# Ufc1 (Ubiquitin-fold modifier-conjugating enzyme 1), Mus musculus (entries 1 to 163 of 326)

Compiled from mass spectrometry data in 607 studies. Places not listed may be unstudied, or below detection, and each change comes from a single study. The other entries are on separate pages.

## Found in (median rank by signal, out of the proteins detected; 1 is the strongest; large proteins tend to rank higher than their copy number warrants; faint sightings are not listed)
* Paneth cells (Mus musculus with Salmonella enterica)  rank 460 of 4600 (1 study)
* Paneth cells  rank 540 of 4600 (1 study)
* pancreas  rank 600 of 4800 (4 studies, 500 to 930)
* oocytes  rank 530 of 3600 (3 studies, 530 to 1900)
* bone marrow inflammatory monocytes  rank 740 of 6700 (1 study)
* Hoxb8-derived macrophages  rank 770 of 5100 (2 studies, 590 to 960)
* primary myoblasts  rank 900 of 6000 (1 study)
* submandibular gland  rank 730 of 3900 (1 study)
* pancreatic islets  rank 930 of 5700 (6 studies, 480 to 5100)
* peritoneal macrophages  rank 1100 of 6800 (1 study)
* splenic red pulp macrophages  rank 1000 of 6400 (1 study)
* small cell lung cancer cells  rank 980 of 5700 (1 study)
* prostate  rank 750 of 3100 (2 studies, 580 to 920)
* Neuro-2a cells  rank 1100 of 6900 (3 studies, 1000 to 2600)
* mast cells  rank 1200 of 6600 (1 study)
* cultured microglia  rank 1300 of 7000 (1 study)
* lens fiber cells  rank 730 of 2300 (1 study)
* stomach  rank 1400 of 7700 (3 studies, 1300 to 1600)
* hematopoietic progenitor cells  rank 1300 of 6600 (1 study)
* activated splenocytes  rank 1100 of 5000 (1 study)
* gonadal white adipocytes  rank 1400 of 7600 (1 study)
* mini-oocytes  rank 1300 of 6000 (1 study)
* extensor digitorum longus muscle  rank 940 of 3400 (2 studies, 910 to 980)
* glomeruli  rank 1600 of 9700 (1 study)
* sciatic nerve  rank 1300 of 6400 (5 studies, 870 to 1700)
* sublingual gland  rank 1000 of 3900 (1 study)
* leukemia stem cells  rank 1300 of 6100 (2 studies, 840 to 1700)
* embryonic cerebral cortex  rank 1300 of 6200 (2 studies)
* type II pneumocytes  rank 690 of 1600 (1 study)
* peripheral nerve  rank 940 of 2900 (1 study)
* kidney glomerulus  rank 1700 of 8800 (1 study)
* lens  rank 1000 of 3100 (2 studies)
* gastric epithelial cells  rank 1200 of 4400 (1 study)
* adipose tissue  rank 1500 of 6500 (1 study)
* quadriceps muscle  rank 1000 of 3100 (3 studies, 330 to 1100)
* Hepa 1-6 cells  rank 1400 of 6100 (2 studies, 910 to 2000)
* soleus muscle  rank 1200 of 4200 (7 studies, 1000 to 2000)
* epididymal white adipose tissue  rank 1300 of 4800 (5 studies, 1200 to 2200)
* subcutaneous white adipose tissue  rank 1500 of 6100 (3 studies, 1200 to 2500)
* CD4+ T cells  rank 1600 of 7100 (7 studies, 910 to 3900)
* microglia  rank 1500 of 6000 (9 studies, middle half 1300 to 1700)
* late 1-cell embryo  rank 1400 of 5200 (2 studies, 1300 to 1600)
* cardiac outflow tract  rank 1500 of 6200 (1 study)
* MEF cells  rank 1400 of 5100 (1 study)
* AML cells  rank 1500 of 5600 (1 study)
* glomerulus  rank 1400 of 5100 (4 studies, 720 to 2900)
* gastrocnemius muscle  rank 1100 of 3100 (6 studies, 810 to 1600)
* bone marrow-derived macrophages  rank 1500 of 5600 (10 studies, middle half 1300 to 1800)
* J774A.1 cells  rank 1600 of 5900 (1 study)
* thymus  rank 1800 of 7800 (3 studies, 1400 to 3400)
* late 2-cell embryo  rank 1500 of 5200 (2 studies, 1300 to 1700)
* BMA3.1A7 cells  rank 1500 of 5500 (1 study)
* spinal cord macrophages  rank 1900 of 8400 (1 study)
* skeletal muscle  rank 1200 of 3300 (13 studies, middle half 1000 to 1600)
* saliva  rank 1100 of 2700 (1 study)
* cortical cultures (Mus musculus with Human alphaherpesvirus 1)  rank 1300 of 4100 (1 study)
* preosteoclasts  rank 1500 of 5600 (1 study)
* hippocampal neurons  rank 1800 of 7300 (2 studies, 1300 to 2200)
* CD8+ T cells  rank 1700 of 6600 (13 studies, middle half 1500 to 3500)
* γδT17 cells  rank 1600 of 6100 (1 study)
* subcutaneous adipose tissue  rank 1600 of 6200 (2 studies, 1400 to 1900)
* pancreatic epithelial cells  rank 1500 of 5400 (1 study)
* visceral adipose tissue  rank 1700 of 6300 (2 studies, 1500 to 1800)
* cortical cultures  rank 1400 of 4200 (1 study)
* MII oocytes  rank 1500 of 5200 (2 studies, 1400 to 1700)
* olfactory bulb  rank 1600 of 5200 (2 studies, 1500 to 1700)
* bone marrow monocytes  rank 1400 of 4100 (1 study)
* Th2 cells  rank 1800 of 7100 (1 study)
* GT1-7 cells  rank 1300 of 3700 (1 study)
* cerebellum  rank 1700 of 5700 (8 studies, middle half 1400 to 2100)
* liver  rank 1500 of 4800 (81 studies, middle half 1200 to 1900)
* calvarial osteoblasts  rank 1500 of 4800 (1 study)
* intestine  rank 2000 of 7600 (3 studies, 1800 to 2500)
* bone marrow  rank 1500 of 4400 (4 studies, 1000 to 2400)
* nucleus accumbens  rank 1600 of 5400 (1 study)
* tibialis anterior muscle  rank 1100 of 2400 (2 studies, 920 to 1300)
* urine  rank 1000 of 2000 (1 study)
* lacrimal gland  rank 870 of 1500 (1 study)
* colonic mucus  rank 890 of 1500 (1 study)
* muscle stem cells  rank 1700 of 5900 (2 studies, 1600 to 1900)
* tail tendon  rank 1100 of 2300 (1 study)
* Hoxb8 progenitor cells  rank 1600 of 4800 (1 study)
* rectus femoris muscle  rank 1200 of 2700 (1 study)
* C2C12 myotubes  rank 1400 of 3800 (3 studies, 830 to 1500)
* cancer-associated fibroblasts  rank 1700 of 5500 (1 study)
* brainstem  rank 1600 of 5000 (2 studies, 1600 to 1700)
* colon secretory progenitor cells  rank 790 of 1100 (1 study)
* hypothalamus  rank 1900 of 6200 (6 studies, 980 to 2800)
* AML12 cells  rank 1500 of 4100 (3 studies, 1300 to 1600)
* striatum  rank 1800 of 5400 (8 studies, middle half 1200 to 2200)
* aorta  rank 1600 of 4400 (3 studies, 1000 to 2100)
* distal colon  rank 1900 of 6000 (1 study)
* lung  rank 1800 of 5800 (17 studies, middle half 1600 to 2600)
* spleen  rank 1900 of 6300 (12 studies, middle half 1700 to 2500)
* left ventricle  rank 1700 of 4900 (4 studies, 1500 to 1800)
* BV-2 cells  rank 1900 of 6100 (4 studies, 1500 to 3200)
* bone marrow-derived dendritic cells  rank 1400 of 3200 (1 study)
* reprogrammed hepatocytes  rank 1500 of 3800 (1 study)
* neural progenitor cells  rank 1700 of 4600 (2 studies, 1400 to 2000)
* peritoneal mast cells  rank 1700 of 4700 (1 study)
* cerebral cortex  rank 2000 of 6300 (11 studies, middle half 1700 to 2500)
* tenocytes  rank 2000 of 6200 (1 study)
* T cells  rank 2100 of 6800 (2 studies, 2100 to 2200)
* neural retina  rank 2000 of 6200 (2 studies, 1700 to 2300)
* dorsal root ganglion  rank 2300 of 7900 (3 studies, 2200 to 2800)
* ovary  rank 2100 of 6900 (2 studies, 1900 to 2400)
* flexor digitorum brevis muscle  rank 1100 of 1700 (1 study)
* neuroblastoma tumor  rank 2400 of 8200 (2 studies, 1700 to 3000)
* proximal colon  rank 2000 of 5900 (1 study)
* cortical neurons  rank 2000 of 6000 (5 studies, 1400 to 3500)
* ileum  rank 2000 of 6100 (1 study)
* retinal progenitor cells  rank 1800 of 4700 (1 study)
* peritoneal exudate cells  rank 1800 of 4700 (1 study)
* lymph node T cells  rank 2200 of 7000 (1 study)
* paw skin  rank 2200 of 6900 (2 studies, 2100 to 2300)
* MutuDC cells  rank 2100 of 6400 (1 study)
* reticulocytes  rank 1200 of 2000 (1 study)
* C2C12 cells  rank 2100 of 6100 (2 studies, 750 to 3400)
* immortalized bone marrow-derived macrophages  rank 1800 of 4400 (5 studies, 1100 to 2000)
* somites  rank 2300 of 7500 (1 study)
* frontal cortex  rank 2000 of 5400 (2 studies, 1400 to 2500)
* astrocytes  rank 2200 of 6800 (2 studies, 1900 to 2500)
* small intestine  rank 2100 of 6000 (2 studies, 1500 to 2700)
* macrophages  rank 2000 of 5500 (2 studies, 1900 to 2100)
* liver sinusoidal endothelial cells  rank 2200 of 6500 (1 study)
* brown adipose tissue  rank 1900 of 4700 (7 studies, 1500 to 2600)
* NSC-34 cells  rank 2200 of 6300 (1 study)
* colon  rank 1600 of 3400 (11 studies, middle half 1500 to 1700)
* back skin  rank 1600 of 3600 (1 study)
* alveolar macrophages  rank 1700 of 4000 (1 study)
* B cells  rank 2100 of 6000 (1 study)
* right ventricle  rank 1900 of 4900 (3 studies, 1700 to 2100)
* RAW264.7 cells  rank 2000 of 5100 (4 studies, 930 to 2500)
* anterior presomitic mesoderm  rank 2400 of 7500 (1 study)
* pre-B cells  rank 1500 of 3100 (1 study)
* bone marrow neutrophils  rank 1700 of 3700 (2 studies, 1400 to 2000)
* hippocampus  rank 2000 of 4900 (30 studies, middle half 1500 to 2300)
* Ba/F3 cells  rank 2000 of 4900 (3 studies, 1200 to 2400)
* forearm bone  rank 2200 of 6400 (1 study)
* kidney tubules  rank 2200 of 6100 (2 studies, 1700 to 2600)
* forepaw  rank 1700 of 3500 (1 study)
* muscle-tendon junction  rank 1600 of 3400 (1 study)
* gonadal adipose tissue  rank 2300 of 6400 (1 study)
* posterior presomitic mesoderm  rank 2400 of 7400 (1 study)
* retina  rank 1900 of 4600 (8 studies, middle half 1700 to 2400)
* spleen T cells  rank 1700 of 3300 (1 study)
* cytotoxic T cells  rank 2300 of 6600 (5 studies, 2000 to 2600)
* neocortex  rank 2100 of 5100 (1 study)
* brain  rank 2200 of 5500 (36 studies, middle half 1700 to 2600)
* 3T3-L1 adipocytes  rank 1600 of 3000 (1 study)
* colon (Mus musculus with Citrobacter rodentium)  rank 2000 of 4700 (1 study)
* MIN6 cells  rank 2200 of 5600 (2 studies, 1100 to 3300)
* Hoxb8-derived neutrophils  rank 1800 of 3900 (1 study)
* lung tumor  rank 2100 of 5000 (2 studies, 2000 to 2200)
* medial prefrontal cortex  rank 1400 of 2400 (1 study)
* thoracic aorta  rank 2600 of 7900 (1 study)
* right atrium  rank 2200 of 5500 (2 studies)
* fibroblasts  rank 2700 of 7900 (1 study)
* renal proximal tubule cells  rank 1400 of 2000 (1 study)
* jejunum  rank 2200 of 5400 (3 studies, 2000 to 3100)
* kidney  rank 2300 of 5700 (19 studies, middle half 1700 to 2500)
* embryonic fibroblasts  rank 2400 of 6400 (19 studies, middle half 1900 to 2800)
* heart  rank 2000 of 4400 (21 studies, middle half 1700 to 2400)